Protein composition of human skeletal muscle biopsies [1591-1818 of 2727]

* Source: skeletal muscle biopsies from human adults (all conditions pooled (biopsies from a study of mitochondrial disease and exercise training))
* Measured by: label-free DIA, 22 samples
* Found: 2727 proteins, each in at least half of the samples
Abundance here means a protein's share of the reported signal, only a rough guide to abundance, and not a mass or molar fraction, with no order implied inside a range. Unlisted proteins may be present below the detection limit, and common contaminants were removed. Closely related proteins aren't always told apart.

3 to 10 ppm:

| symbol | name |
| --- | --- |
| A0A8I5KW61 | readthrough, C-X-C motif chemokine |
| ACTR2 | Actin-related protein 2 |
| ADK | Adenosine kinase |
| AHSA1 | Activator of 90 kDa heat shock protein ATPase homolog 1 |
| ALPK3 | Alpha-protein kinase 3 |
| AP1B1 | AP-1 complex subunit beta-1 |
| APEX1 | DNA repair nuclease/redox regulator APEX1 |
| APOB | Isoform of P04114, Apolipoprotein B |
| APOL2 | Apolipoprotein L2 |
| APPL1 | DCC-interacting protein 13-alpha |
| AQP4 | Aquaporin-4 |
| ARPC2 | Actin-related protein 2/3 complex subunit 2 |
| ART3 | Ecto-ADP-ribosyltransferase 3 |
| ASPSCR1 | Tether containing UBX domain for GLUT4 |
| ATP6V1E1 | V-type proton ATPase subunit E 1 |
| B4E1Z4 | readthrough, Complement factor B |
| BAG2 | BAG family molecular chaperone regulator 2 |
| BCKDHA | 2-oxoisovalerate dehydrogenase subunit alpha, mitochondrial |
| BCS1L | Mitochondrial chaperone BCS1 |
| BPGM | Bisphosphoglycerate mutase |
| BPHL | Serine hydrolase BPHL |
| C4A | Complement C4-A |
| C8orf82 | UPF0598 protein C8orf82 |
| C9 | Complement component C9 |
| CARS2 | Probable cysteine--tRNA ligase, mitochondrial |
| CCDC124 | Coiled-coil domain-containing protein 124 |
| CD99 | CD99 antigen |
| CDK5RAP3 | CDK5 regulatory subunit-associated protein 3 |
| CDS2 | Phosphatidate cytidylyltransferase 2 |
| CHP1 | Calcineurin B homologous protein 1 |
| CLIC1 | Chloride intracellular channel protein 1 |
| CLIC4 | Chloride intracellular channel protein 4 |
| CLUH | Isoform of O75153, Clustered mitochondria homolog |
| CNPY2 | Protein canopy homolog 2 |
| COMTD1 | Catechol O-methyltransferase domain-containing protein 1 |
| CSNK2A1 | Casein kinase II subunit alpha |
| CSNK2B | Casein kinase II subunit beta |
| CYB5A | Cytochrome b5 |
| CYTH1 | Cytohesin-1 |
| D2HGDH | D-2-hydroxyglutarate dehydrogenase, mitochondrial |
| DAD1 | Dolichyl-diphosphooligosaccharide--protein glycosyltransferase subunit DAD1 |
| DAZAP1 | DAZ-associated protein 1 |
| DCAF7 | DDB1- and CUL4-associated factor 7 |
| DCAF8 | DDB1- and CUL4-associated factor 8 |
| DCTPP1 | dCTP pyrophosphatase 1 |
| DDX39B | Spliceosome RNA helicase DDX39B |
| DEFA1/DEFA3 | Neutrophil defensin 1 |
| DEPTOR | DEP domain-containing mTOR-interacting protein |
| DNAJB2 | DnaJ homolog subfamily B member 2 |
| DYNC1LI1 | Cytoplasmic dynein 1 light intermediate chain 1 |
| DYNC1LI2 | Cytoplasmic dynein 1 light intermediate chain 2 |
| ECHDC1 | Ethylmalonyl-CoA decarboxylase |
| EHD4 | EH domain-containing protein 4 |
| EIF3M | Eukaryotic translation initiation factor 3 subunit M |
| EIF4A3 | Eukaryotic initiation factor 4A-III |
| EIF4E | Eukaryotic translation initiation factor 4E |
| ELAVL1 | ELAV-like protein 1 |
| EMC7 | Endoplasmic reticulum membrane protein complex subunit 7 |
| EML1 | Echinoderm microtubule-associated protein-like 1 |
| EPB41 | Protein 4.1 |
| EPHX2 | Bifunctional epoxide hydrolase 2 |
| EPS15L1 | Epidermal growth factor receptor substrate 15-like 1 |
| ERP44 | Endoplasmic reticulum resident protein 44 |
| ETF1 | Eukaryotic peptide chain release factor subunit 1 |
| ETHE1 | Persulfide dioxygenase ETHE1, mitochondrial |
| F2 | Prothrombin |
| FAHD2A | Oxaloacetate tautomerase FAHD2A, mitochondrial |
| FDX1 | Adrenodoxin, mitochondrial |
| FUBP1 | Far upstream element-binding protein 1 |
| G3BP2 | Ras GTPase-activating protein-binding protein 2 |
| GAA | Lysosomal alpha-glucosidase |
| GABARAPL2 | Gamma-aminobutyric acid receptor-associated protein-like 2 |
| GARS1 | Glycine--tRNA ligase |
| GBP2 | Guanylate-binding protein 2 |
| GPHN | Gephyrin |
| H1-10 | Histone H1.10 |
| HK2 | Hexokinase-2 |
| HLA-B | HLA class I histocompatibility antigen, B alpha chain |
| HLA-DRA | HLA class II histocompatibility antigen, DR alpha chain |
| HNRNPL | Heterogeneous nuclear ribonucleoprotein L |
| HRAS | GTPase HRas |
| HSPBP1 | Hsp70-binding protein 1 |
| HTRA2 | Serine protease HTRA2, mitochondrial |
| IARS1 | Isoleucine--tRNA ligase, cytoplasmic |
| IGFN1 | Immunoglobulin-like and fibronectin type III domain-containing protein 1 |
| IGHV3-15 | Immunoglobulin heavy variable 3-15 |
| IL18 | Interleukin-18 |
| IQGAP1 | Ras GTPase-activating-like protein IQGAP1 |
| ITIH1 | Inter-alpha-trypsin inhibitor heavy chain H1 |
| JPT1 | Jupiter microtubule associated homolog 1 |
| KLHL31 | Kelch-like protein 31 |
| KPNA6 | Importin subunit alpha-7 |
| KTN1 | Kinectin |
| LCMT1 | Leucine carboxyl methyltransferase 1 |
| LDAF1 | Lipid droplet assembly factor 1 |
| LEMD2 | LEM domain-containing protein 2 |
| LETM1 | Mitochondrial proton/calcium exchanger protein |
| LMAN2 | Vesicular integral-membrane protein VIP36 |
| LMNB1 | Lamin-B1 |
| LPP | Lipoma-preferred partner |
| LRRC2 | Leucine-rich repeat-containing protein 2 |
| MAGT1 | Dolichyl-diphosphooligosaccharide--protein glycosyltransferase subunit MAGT1 |
| MAN2C1 | Alpha-mannosidase 2C1 |
| MAOA | Amine oxidase [flavin-containing] A |
| MAPK14 | Mitogen-activated protein kinase 14 |
| MAPK3 | Mitogen-activated protein kinase 3 |
| MAT2B | Methionine adenosyltransferase 2 subunit beta |
| MCEE | Methylmalonyl-CoA epimerase, mitochondrial |
| MFAP4 | Microfibril-associated glycoprotein 4 |
| MFN2 | Mitofusin-2 |
| MGLL | Monoglyceride lipase |
| MMAB | Corrinoid adenosyltransferase MMAB |
| MRPL3 | Large ribosomal subunit protein uL3m |
| MRPL4 | Large ribosomal subunit protein uL4m |
| MRPL53 | Large ribosomal subunit protein mL53 |
| MRPL58 | Large ribosomal subunit protein mL62 |
| MRPS16 | Small ribosomal subunit protein bS16m |
| MRPS18B | Small ribosomal subunit protein mS40 |
| MRPS23 | Small ribosomal subunit protein mS23 |
| MRPS9 | Small ribosomal subunit protein uS9m |
| MSRB3 | Methionine-R-sulfoxide reductase B3 |
| MTARC2 | Mitochondrial amidoxime reducing component 2 |
| MTCH1 | Mitochondrial carrier homolog 1 |
| MTFP1 | Mitochondrial fission process protein 1 |
| NANS | N-acetylneuraminate-9-phosphate synthase |
| NDUFAF3 | NADH dehydrogenase [ubiquinone] 1 alpha subcomplex assembly factor 3 |
| NEDD4 | E3 ubiquitin-protein ligase NEDD4 |
| NIBAN1 | Protein Niban 1 |
| NLN | Neurolysin, mitochondrial |
| NT5DC3 | 5'-nucleotidase domain-containing protein 3 |
| NTPCR | Cancer-related nucleoside-triphosphatase |
| NUBP2 | Cytosolic Fe-S cluster assembly factor NUBP2 |
| NUBPL | Iron-sulfur cluster transfer protein NUBPL |
| NUCB1 | Isoform of Q02818, Nucleobindin-1 |
| OAT | Ornithine aminotransferase, mitochondrial |
| OSBPL1A | Oxysterol-binding protein-related protein 1 |
| OXSM | 3-oxoacyl-[acyl-carrier-protein] synthase, mitochondrial |
| PAIP1 | Polyadenylate-binding protein-interacting protein 1 |
| PAK2 | Serine/threonine-protein kinase PAK 2 |
| PARP1 | Poly [ADP-ribose] polymerase 1 |
| PARVB | Beta-parvin |
| PDXK | Pyridoxal kinase |
| PELO | Protein pelota homolog |
| PFDN4 | Prefoldin subunit 4 |
| PGAM5 | Serine/threonine-protein phosphatase PGAM5, mitochondrial |
| PGLYRP2 | N-acetylmuramoyl-L-alanine amidase |
| PHYH | Phytanoyl-CoA dioxygenase, peroxisomal |
| PIN4 | Peptidyl-prolyl cis-trans isomerase NIMA-interacting 4 |
| PNKD | Probable thioesterase PNKD |
| PPIL3 | Peptidyl-prolyl cis-trans isomerase-like 3 |
| PPP1R14B | Protein phosphatase 1 regulatory subunit 14B |
| PPP2R5A | Serine/threonine-protein phosphatase 2A 56 kDa regulatory subunit alpha isoform |
| PRDX4 | Peroxiredoxin-4 |
| PRPSAP1 | Phosphoribosyl pyrophosphate synthase-associated protein 1 |
| PSMD14 | 26S proteasome non-ATPase regulatory subunit 14 |
| PSMD5 | 26S proteasome non-ATPase regulatory subunit 5 |
| PSMD9 | 26S proteasome non-ATPase regulatory subunit 9 |
| PTCD3 | Small ribosomal subunit protein mS39 |
| PTMS | Parathymosin |
| RAB1A | Ras-related protein Rab-1A |
| RAB9A | Ras-related protein Rab-9A |
| RABEP1 | Rab GTPase-binding effector protein 1 |
| RALA | Ras-related protein Ral-A |
| RANBP1 | Ran-specific GTPase-activating protein |
| RANBP6 | Ran-binding protein 6 |
| RBBP7 | Histone-binding protein RBBP7 |
| RBM38/RBM24 | RNA-binding protein 38 |
| RBMX | RNA-binding motif protein, X chromosome |
| RBP4 | Retinol-binding protein 4 |
| RBX1 | E3 ubiquitin-protein ligase RBX1 |
| RCN2 | Reticulocalbin-2 |
| RETSAT | All-trans-retinol 13,14-reductase |
| RNF170 | E3 ubiquitin-protein ligase RNF170 |
| RPA3 | Replication protein A 14 kDa subunit |
| RRAS | Ras-related protein R-Ras |
| RRAS2 | Ras-related protein R-Ras2 |
| RSU1 | Ras suppressor protein 1 |
| RTN4IP1 | NAD(P)H oxidoreductase RTN4IP1, mitochondrial |
| S100A16 | Protein S100-A16 |
| SCFD1 | Sec1 family domain-containing protein 1 |
| SEC13 | Protein SEC13 homolog |
| SEC31A | Protein transport protein Sec31A |
| SEC61B | Protein transport protein Sec61 subunit beta |
| SELENOW | Selenoprotein W |
| SERPINA5 | Plasma serine protease inhibitor |
| SERPINF2 | Alpha-2-antiplasmin |
| SERPING1 | Plasma protease C1 inhibitor |
| SESN1 | Sestrin-1 |
| SFXN1 | Sideroflexin-1 |
| SH3BGRL | Adapter SH3BGRL |
| SH3BGRL3 | SH3 domain-binding glutamic acid-rich-like protein 3 |
| SHMT1 | Serine hydroxymethyltransferase, cytosolic |
| SLC27A4 | Long-chain fatty acid transport protein 4 |
| SLC2A1 | Solute carrier family 2, facilitated glucose transporter member 1 |
| SLC2A4 | Solute carrier family 2, facilitated glucose transporter member 4 |
| SLC37A4 | Glucose-6-phosphate exchanger SLC37A4 |
| SLC41A3 | Solute carrier family 41 member 3 |
| SLK | STE20-like serine/threonine-protein kinase |
| SNCA | Alpha-synuclein |
| SORD | Sorbitol dehydrogenase |
| SPAG7 | Sperm-associated antigen 7 |
| SPRYD4 | SPRY domain-containing protein 4 |
| SRP14 | Signal recognition particle 14 kDa protein |
| SRPRB | Signal recognition particle receptor subunit beta |
| STAT5B | Signal transducer and activator of transcription 5B |
| STOM | Stomatin |
| SUGT1 | Protein SGT1 homolog |
| SUN2 | SUN domain-containing protein 2 |
| SUOX | Sulfite oxidase, mitochondrial |
| SURF1 | Surfeit locus protein 1 |
| TIMM8B | Mitochondrial import inner membrane translocase subunit Tim8 B |
| TMPO | Lamina-associated polypeptide 2, isoforms beta/gamma |
| TMX1 | Thioredoxin-related transmembrane protein 1 |
| TNPO1 | Isoform of Q92973, Transportin 1 |
| TOMM22 | Mitochondrial import receptor subunit TOM22 homolog |
| TPD52L2 | Tumor protein D54 |
| TXNRD2 | Thioredoxin reductase 2, mitochondrial |
| UBQLN1 | Ubiquilin-1 |
| UFC1 | Ubiquitin-fold modifier-conjugating enzyme 1 |
| UFD1 | Ubiquitin recognition factor in ER-associated degradation protein 1 |
| UGGT1 | UDP-glucose:glycoprotein glucosyltransferase 1 |
| USP13 | Ubiquitin carboxyl-terminal hydrolase 13 |
| VAT1 | Synaptic vesicle membrane protein VAT-1 homolog |
| VPS28 | Vacuolar protein sorting-associated protein 28 homolog |
| WBP2 | WW domain-binding protein 2 |
| YARS1 | Tyrosine--tRNA ligase, cytoplasmic |
| YARS2 | Tyrosine--tRNA ligase, mitochondrial |
| ZW10 | Centromere/kinetochore protein zw10 homolog |